== TG O-52:1 ==

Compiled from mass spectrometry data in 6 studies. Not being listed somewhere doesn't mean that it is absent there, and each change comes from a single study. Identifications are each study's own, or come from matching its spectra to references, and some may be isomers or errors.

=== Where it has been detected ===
- blood serum (Homo sapiens); 1 study
- blood plasma (Homo sapiens); 1 study
- HT-1080 cells (Homo sapiens); 1 study
- heart ventricle (Mus musculus); 1 study
- blood plasma (Mus musculus); 1 study

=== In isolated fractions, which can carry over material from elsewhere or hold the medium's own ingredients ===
- skeletal muscle, mitochondria (Homo sapiens); 1 study
- kidney cortex, mitochondria (Rattus norvegicus); 1 study

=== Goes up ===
- alkylglycerol diet vs standard chow, in dilated cardiomyopathy — blood plasma of 26-week-old female mice — 4.6× (n=7)
- alkylglycerol diet vs standard chow, in non-transgenic mice — blood plasma of 26-week-old female mice — 4.4× (n=11)
- alkylglycerol diet vs standard chow, in dilated cardiomyopathy — ventricles of 26-week-old female mice — 30× (n=7)
- alkylglycerol diet vs standard chow, in non-transgenic mice — ventricles of 26-week-old female mice — 34× (n=11)
- alkylglycerol diet vs standard chow, in dilated cardiomyopathy — ventricles of 26-week-old male mice — 13× (n=8)
- alkylglycerol diet vs standard chow, in non-transgenic mice — ventricles of 26-week-old male mice — 24× (n=7)

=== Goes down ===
- dilated cardiomyopathy vs non-transgenic, both on standard chow — ventricles of 26-week-old female mice — 1.8× (n=8)